**Mytilus galloprovincialis MGAL_10B041228 (Prohibitin)**

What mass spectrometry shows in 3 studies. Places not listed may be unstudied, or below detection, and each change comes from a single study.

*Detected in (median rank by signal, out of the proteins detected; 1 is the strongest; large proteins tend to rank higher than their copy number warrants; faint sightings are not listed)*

- oocytes — no. 83 of 2700 (1 study)
- gill — no. 480 of 3600 (1 study)
- hemocytes — no. 480 of 1100 (1 study)